## Human cytomegalovirus HELI, DNA replication helicase

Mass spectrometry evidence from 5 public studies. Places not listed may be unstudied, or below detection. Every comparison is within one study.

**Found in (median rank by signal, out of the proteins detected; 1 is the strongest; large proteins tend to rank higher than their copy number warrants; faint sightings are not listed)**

- HFFF2 cells (Homo sapiens with Human betaherpesvirus 5) — #560 of 6800 (1 study)
- fibroblasts (Homo sapiens with Human betaherpesvirus 5) — #1300 of 6900 (1 study)
- fibroblasts (Homo sapiens with human cytomegalovirus) — #1500 of 6600 (1 study)
- HFFF-TERT fibroblasts (Homo sapiens with Human betaherpesvirus 5) — #2200 of 7000 (2 studies, 1500 to 2800)
- HFFF-TERT fibroblasts (Homo sapiens with human cytomegalovirus) — #3700 of 7300 (1 study)